## Sus scrofa NEFM Neurofilament medium polypeptide

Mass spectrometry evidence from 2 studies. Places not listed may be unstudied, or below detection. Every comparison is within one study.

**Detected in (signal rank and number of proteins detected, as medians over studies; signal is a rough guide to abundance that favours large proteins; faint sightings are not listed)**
- caudate nucleus | rank 29 of 5100 (1 study)
- cerebral cortex | rank 140 of 4600 (1 study)
- anterior pituitary cells | rank 3600 of 6400 (1 study)